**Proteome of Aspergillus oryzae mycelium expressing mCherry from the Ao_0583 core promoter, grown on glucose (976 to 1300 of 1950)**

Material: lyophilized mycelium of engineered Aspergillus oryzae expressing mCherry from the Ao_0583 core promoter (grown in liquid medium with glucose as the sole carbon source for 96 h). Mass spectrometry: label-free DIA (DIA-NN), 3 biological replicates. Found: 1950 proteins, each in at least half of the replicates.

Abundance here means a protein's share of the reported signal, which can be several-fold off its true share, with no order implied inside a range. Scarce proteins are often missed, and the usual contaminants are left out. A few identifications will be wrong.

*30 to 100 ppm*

| symbol | protein |
| --- | --- |
| aclH | Flavin-dependent halogenase aclH |
| aclI | Probable aminotransferase aclI |
| aclK | Gamma-glutamyl cyclotransferase aclK |
| ADI1 | 1,2-dihydroxy-3-keto-5-methylthiopentene dioxygenase |
| ADK2 | GTP:AMP phosphotransferase, mitochondrial |
| AO090001000073 | DNA, SC001 |
| AO090001000162 | Aldedh domain-containing protein |
| AO090001000196 | Oxidored_FMN domain-containing protein |
| AO090001000224 | FA_desaturase domain-containing protein |
| AO090001000304 | HIG1 domain-containing protein |
| AO090001000383 | Tyrosinase_Cu-bd domain-containing protein |
| AO090001000416 | SWIB domain-containing protein |
| AO090001000426 | Riboflavin synthase |
| AO090001000454 | DNA, SC001 |
| AO090001000562 | HECT domain-containing protein |
| AO090001000571 | FAD-binding FR-type domain-containing protein |
| AO090001000657 | EF-hand domain-containing protein |
| AO090001000693 | DNA, SC001 |
| AO090001000751 | Replication protein A subunit |
| AO090002_m0310 | Cytochrome c oxidase subunit 1 |
| AO090002_m0400 | Cytochrome b |
| AO090003000016 | Proteasome subunit beta |
| AO090003000038 | PRA1 family protein |
| AO090003000141 | DNA, SC003 |
| AO090003000315 | Small nuclear ribonucleoprotein Sm D1 |
| AO090003000369 | ENTH domain-containing protein |
| AO090003000377 | DNA, SC003 |
| AO090003000406 | Altered inheritance of mitochondria protein 24, mitochondrial |
| AO090003000407 | Altered inheritance of mitochondria protein 24, mitochondrial |
| AO090003000418 | DNA, SC003 |
| AO090003000457 | SBDS domain-containing protein |
| AO090003000467 | DNA, SC003 |
| AO090003000491 | DNA-directed RNA polymerase subunit |
| AO090003000545 | 4Fe-4S ferredoxin-type domain-containing protein |
| AO090003000559 | General negative regulator of transcription subunit 1 |
| AO090003000607 | DNA, SC003 |
| AO090003000659 | WD_REPEATS_REGION domain-containing protein |
| AO090003000664 | DNA, SC003 |
| AO090003000680 | Glyco_18 domain-containing protein |
| AO090003000686 | Macro_2 domain-containing protein |
| AO090003000690 | Large ribosomal subunit protein mL49 |
| AO090003000732 | CUE domain-containing protein |
| AO090003000735 | DNA, SC003 |
| AO090003000773 | DUF2235 domain-containing protein |
| AO090003000871 | DNA, SC003 |
| AO090003000876 | DNA, SC003 |
| AO090003000906 | AlcB domain-containing protein |
| AO090003000907 | DNA, SC003 |
| AO090003000923 | glucan endo-1,3-beta-D-glucosidase |
| AO090003000931 | Aspartate aminotransferase |
| AO090003000999 | UBIQUITIN_CONJUGAT_2 domain-containing protein |
| AO090003001011 | DNA, SC003 |
| AO090003001023 | DNA, SC003 |
| AO090003001068 | AAA domain-containing protein |
| AO090003001084 | PlsC domain-containing protein |
| AO090003001114 | Peptidase S59 domain-containing protein |
| AO090003001136 | DNA, SC003 |
| AO090003001139 | S5A_REDUCTASE domain-containing protein |
| AO090003001164 | sphinganine-1-phosphate aldolase |
| AO090003001194 | HPt domain-containing protein |
| AO090003001205 | Signal recognition particle subunit SRP72 |
| AO090003001229 | CID domain-containing protein |
| AO090003001239 | DNA, SC003 |
| AO090003001250 | Epimerase domain-containing protein |
| AO090003001255 | DNA, SC003 |
| AO090003001320 | DNA, SC003 |
| AO090003001469 | GST_C domain-containing protein |
| AO090005000100 | Mitochondrial import inner membrane translocase subunit TIM16 |
| AO090005000115 | DNA, SC005 |
| AO090005000259 | U2 snRNP auxiliary factor large subunit |
| AO090005000327 | SnoaL-like domain-containing protein |
| AO090005000435 | SEC7 domain-containing protein |
| AO090005000459 | Calmodulin |
| AO090005000588 | AcetylCoA_hyd_C domain-containing protein |
| AO090005000590 | Protein phosphatase PP2A regulatory subunit B |
| AO090005000615 | Signal peptidase complex subunit 2 |
| AO090005000616 | Methylenetetrahydrofolate dehydrogenase [NAD(+)] |
| AO090005000727 | Guanine nucleotide-binding protein alpha-2 subunit |
| AO090005000751 | Epimerase domain-containing protein |
| AO090005000833 | WD_REPEATS_REGION domain-containing protein |
| AO090005000855 | RuvB-like helicase |
| AO090005000995 | Fatty acid hydroxylase domain-containing protein |
| AO090005001062 | DNA, SC005 |
| AO090005001107 | Fatty acid hydroxylase domain-containing protein |
| AO090005001114 | Coatomer subunit delta |
| AO090005001176 | DNA, SC005 |
| AO090005001198 | DNA, SC005 |
| AO090005001206 | Autophagy-related protein 27 |
| AO090005001229 | DNA, SC005 |
| AO090005001276 | DNA, SC005 |
| AO090005001279 | DNA, SC005 |
| AO090005001293 | Protein kinase domain-containing protein |
| AO090005001331 | Rhodanese domain-containing protein |
| AO090005001357 | AP complex subunit beta |
| AO090005001391 | NADH dehydrogenase [ubiquinone] 1 alpha subcomplex subunit 13 |
| AO090005001393 | DNA, SC005 |
| AO090005001430 | DNA, SC005 |
| AO090005001438 | Large ribosomal subunit protein mL53 |
| AO090005001472 | GMC_OxRdtase_N domain-containing protein |
| AO090005001486 | Glyco_hydro_114 domain-containing protein |
| AO090005001507 | DNA, SC005 |
| AO090005001530 | Trehalose-6-phosphate synthase |
| AO090005001563 | DNA, SC005 |
| AO090005001572 | DNA, SC005 |
| AO090005001603 | DNA, SC005 |
| AO090005001630 | mRNA stability protein |
| AO090009000148 | Peptidase A1 domain-containing protein |
| AO090009000193 | USP domain-containing protein |
| AO090009000259 | Calponin-homology (CH) domain-containing protein |
| AO090009000328 | RGS domain-containing protein |
| AO090009000416 | Acid phosphatase |
| AO090009000417 | Aldedh domain-containing protein |
| AO090009000559 | DNA, SC009 |
| AO090009000568 | Citrate synthase |
| AO090009000594 | DNA, SC009 |
| AO090009000596 | DNA, SC009 |
| AO090009000618 | DNA, SC009 |
| AO090009000668 | BAR domain-containing protein |
| AO090009000682 | Homoserine kinase |
| AO090010000204 | Squalene synthase |
| AO090010000237 | DNA, SC010 |
| AO090010000471 | Phosphomevalonate kinase |
| AO090010000574 | DNA, SC010 |
| AO090010000656 | N2227 domain-containing protein |
| AO090010000667 | Fatty acid hydroxylase domain-containing protein |
| AO090010000754 | DNA, SC010 |
| AO090011000046 | Peptidase A1 domain-containing protein |
| AO090011000053 | DNA, SC011 |
| AO090011000139 | WW domain-containing protein |
| AO090011000574 | Non-specific serine/threonine protein kinase |
| AO090011000595 | Prephenate dehydrogenase |
| AO090011000606 | SH3 domain-containing protein |
| AO090011000670 | Sod_Cu domain-containing protein |
| AO090011000777 | Clat_adaptor_s domain-containing protein |
| AO090011000793 | DNA helicase |
| AO090011000798 | W2 domain-containing protein |
| AO090011000802 | SGNH_hydro domain-containing protein |
| AO090011000843 | 1-acyl-sn-glycerol-3-phosphate acyltransferase |
| AO090011000846 | DNA, SC011 |
| AO090011000915 | Serine hydroxymethyltransferase |
| AO090011000933 | Signal recognition particle receptor subunit beta |
| AO090011000941 | DNA, SC011 |
| AO090012000050 | CVNH domain-containing protein |
| AO090012000054 | ANK_REP_REGION domain-containing protein |
| AO090012000116 | DNA, SC012 |
| AO090012000247 | DNA, SC012 |
| AO090012000378 | glutathione transferase |
| AO090012000397 | Fe2OG dioxygenase domain-containing protein |
| AO090012000424 | DNA, SC012 |
| AO090012000444 | SAM_MT_RSMB_NOP domain-containing protein |
| AO090012000450 | Aminotran_1_2 domain-containing protein |
| AO090012000554 | Mannose-6-phosphate isomerase |
| AO090012000564 | DNA, SC012 |
| AO090012000590 | Tyrosinase_Cu-bd domain-containing protein |
| AO090012000625 | DNA, SC012 |
| AO090012000626 | NADH-cytochrome b5 reductase |
| AO090012000680 | Lysophospholipase |
| AO090012000715 | DNA, SC012 |
| AO090012000725 | alkaline phosphatase |
| AO090012000782 | STAS domain-containing protein |
| AO090012000783 | S1 motif domain-containing protein |
| AO090012000824 | PARP-type domain-containing protein |
| AO090012000837 | UBIQUITIN_CONJUGAT_2 domain-containing protein |
| AO090012000842 | DNA, SC012 |
| AO090012000866 | HTH La-type RNA-binding domain-containing protein |
| AO090012000884 | APH domain-containing protein |
| AO090020000012 | DNA, SC020 |
| AO090020000021 | DNA, SC020 |
| AO090020000035 | Glyco_transf_20 domain-containing protein |
| AO090020000041 | Nicotinate-nucleotide pyrophosphorylase [carboxylating] |
| AO090020000067 | Eukaryotic translation initiation factor 2A |
| AO090020000202 | DFP domain-containing protein |
| AO090020000282 | DNA, SC020 |
| AO090020000341 | deoxyribose-phosphate aldolase |
| AO090020000424 | DNA, SC020 |
| AO090020000523 | CRAL-TRIO domain-containing protein |
| AO090020000575 | DNA, SC020 |
| AO090020000576 | DNA, SC020 |
| AO090020000580 | DNA, SC020 |
| AO090020000620 | DNA, SC020 |
| AO090020000703 | GED domain-containing protein |
| AO090023000196 | DNA, SC023 |
| AO090023000322 | PWWP domain-containing protein |
| AO090023000336 | Dolichyl-phosphate-mannose--protein mannosyltransferase |
| AO090023000465 | DNA, SC023 |
| AO090023000500 | Nudix hydrolase domain-containing protein |
| AO090023000584 | Synaptobrevin homolog YKT6 |
| AO090023000614 | DNA, SC023 |
| AO090023000652 | DNA, SC023 |
| AO090023000688 | DNA, SC023 |
| AO090023000696 | SGL domain-containing protein |
| AO090023000745 | PKS_ER domain-containing protein |
| AO090023000754 | Succinate-semialdehyde dehydrogenase |
| AO090023000756 | Threonine dehydratase |
| AO090023000762 | Glycylpeptide N-tetradecanoyltransferase |
| AO090023000763 | Folylpolyglutamate synthase |
| AO090023000764 | SAC domain-containing protein |
| AO090023000794 | DNA, SC023 |
| AO090023000796 | Mitochondrial pyruvate carrier |
| AO090023000807 | DNA, SC023 |
| AO090023000814 | DNA, SC023 |
| AO090023000816 | CAAX prenyl protease |
| AO090023000824 | Proteasome subunit beta |
| AO090023000834 | GOLD domain-containing protein |
| AO090023000853 | KH domain-containing protein |
| AO090023000865 | DNA, SC023 |
| AO090023000875 | DNA, SC023 |
| AO090023000891 | DNA, SC023 |
| AO090023000896 | Glutamine amidotransferase type-2 domain-containing protein |
| AO090023000899 | DNA, SC023 |
| AO090023000914 | DNA, SC023 |
| AO090023001002 | Glutaredoxin |
| AO090026000225 | DNA, SC026 |
| AO090026000245 | Aminotran_1_2 domain-containing protein |
| AO090026000255 | DNA, SC026 |
| AO090026000265 | Phenylalanine--tRNA ligase, mitochondrial |
| AO090026000361 | Translocation protein SEC62 |
| AO090026000428 | L-type lectin-like domain-containing protein |
| AO090026000470 | BRO1 domain-containing protein |
| AO090026000479 | HD domain-containing protein |
| AO090026000490 | Galactose-1-phosphate uridylyltransferase |
| AO090026000523 | Aamy domain-containing protein |
| AO090026000531 | CDC73_C domain-containing protein |
| AO090026000592 | DNA, SC026 |
| AO090026000662 | DNA, SC026 |
| AO090026000695 | PKS_ER domain-containing protein |
| AO090026000699 | HTH APSES-type domain-containing protein |
| AO090026000751 | U2 small nuclear ribonucleoprotein A' |
| AO090026000794 | Fe2OG dioxygenase domain-containing protein |
| AO090026000820 | Glyco_transf_20 domain-containing protein |
| AO090026000826 | DNA, SC026 |
| AO090038000241 | IU_nuc_hydro domain-containing protein |
| AO090038000288 | DNA, SC038 |
| AO090038000296 | RPN13_C domain-containing protein |
| AO090038000314 | Ammonium transporter |
| AO090038000333 | Adenylyl-sulfate kinase |
| AO090038000337 | DNA, SC038 |
| AO090038000431 | HMG box domain-containing protein |
| AO090038000535 | DNA, SC038 |
| AO090038000568 | DNA-directed RNA polymerase subunit beta |
| AO090038000615 | DNA, SC038 |
| AO090038000632 | FAD-binding PCMH-type domain-containing protein |
| AO090102000065 | Aldedh domain-containing protein |
| AO090102000111 | DNA, SC102 |
| AO090102000112 | Defective in cullin neddylation protein |
| AO090102000131 | Sacchrp_dh_NADP domain-containing protein |
| AO090102000136 | DNA, SC102 |
| AO090102000173 | DAO domain-containing protein |
| AO090102000252 | L-lactate dehydrogenase (cytochrome) |
| AO090102000274 | DNA, SC102 |
| AO090102000393 | Elongation of fatty acids protein |
| AO090102000515 | 5'-3' exoribonuclease 1 |
| AO090102000528 | GOLD domain-containing protein |
| AO090102000540 | Glutamine-dependent NAD(+) synthetase |
| AO090102000567 | DNA, SC102 |
| AO090102000629 | DNA, SC102 |
| AO090103000073 | DNA, SC103 |
| AO090103000134 | DNA, SC103 |
| AO090103000340 | DNA, SC103 |
| AO090103000412 | Transmembrane 9 superfamily member |
| AO090103000443 | DNA, SC103 |
| AO090120000125 | Ubiquitin carboxyl-terminal hydrolase |
| AO090120000137 | S1-like domain-containing protein |
| AO090120000145 | DNA, SC113 |
| AO090120000175 | Copper transport protein |
| AO090120000256 | ATPase inhibitor, mitochondrial |
| AO090120000343 | DNA, SC113 |
| AO090120000354 | DNA, SC113 |
| AO090120000370 | Amidohydro-rel domain-containing protein |
| AO090120000371 | Fe2OG dioxygenase domain-containing protein |
| AO090120000404 | DNA, SC113 |
| AO090120000479 | PPM-type phosphatase domain-containing protein |
| AO090120000495 | Ribosome assembly factor mrt4 |
| AO090124000047 | Pyruvate decarboxylase |
| AO090124000077 | PKS_ER domain-containing protein |
| AO090124000078 | Metallophos domain-containing protein |
| AO090138000075 | DNA, SC138 |
| AO090138000132 | DNA, SC138 |
| AO090166000071 | DNA, SC166 |
| AO090206000001 | Fatty acid hydroxylase domain-containing protein |
| AO090206000058 | Pre-mRNA-splicing factor |
| AO090206000077 | DNA, SC206 |
| AO090206000078 | DNA, SC206 |
| AO090701000004 | Ribosomal_S10 domain-containing protein |
| AO090701000030 | ABC transporter domain-containing protein |
| AO090701000032 | DNA, SC111 |
| AO090701000090 | Small ribosomal subunit protein uS9m |
| AO090701000141 | Mannosyl-oligosaccharide glucosidase |
| AO090701000173 | Amidophosphoribosyltransferase |
| AO090701000193 | Glutathione synthetase |
| AO090701000263 | Vacuolar protein sorting-associated protein 17 |
| AO090701000291 | TPR_REGION domain-containing protein |
| AO090701000299 | S-adenosylmethionine synthase |
| AO090701000318 | Aldedh domain-containing protein |
| AO090701000436 | DNA, SC111 |
| AO090701000545 | DNA, SC111 |
| AO090701000682 | Ferrochelatase |
| AO090701000704 | MHD domain-containing protein |
| AO090701000859 | Tyrosinase_Cu-bd domain-containing protein |
| AO090701000867 | DNA, SC111 |
| astI | Sesquiterpene phosphatase astI |
| atg8 | Autophagy-related protein 8 |
| atm1 | Iron-sulfur clusters transporter atm1, mitochondrial |
| cap2 | F-actin-capping protein subunit beta |
| casA | Metacaspase-1A |
| cpa1 | Carbamoyl phosphate synthase arginine-specific small chain |
| creD | Probable HECT-type ubiquitin ligase-interacting protein creD |
| dapA | Aspartyl aminopeptidase |
| dpp4 | Dipeptidyl peptidase 4 |
| end3 | Actin cytoskeleton-regulatory complex protein end3 |
| exgA | Glucan 1,3-beta-glucosidase A |
| fis1 | Mitochondrial fission 1 protein |
| fmp521 | Protein fmp52-1, mitochondrial |
| fpr1 | FK506-binding protein 1 |
| gmt1 | GDP-mannose transporter |
| los1 | Exportin-T |
| LSM4 | U6 snRNA-associated Sm-like protein LSm4 |
| mia40 | Mitochondrial intermembrane space import and assembly protein 40 |
| myoA | Myosin-1 |
| PIM1 | Lon protease homolog, mitochondrial |
| PSD2 | Phosphatidylserine decarboxylase proenzyme 2 |
| sconC | E3 ubiquitin ligase complex SCF subunit sconC |
| spt5 | Transcription elongation factor spt5 |
| spt6 | Transcription elongation factor spt6 |
| vps10 | Vacuolar protein sorting/targeting protein 10 |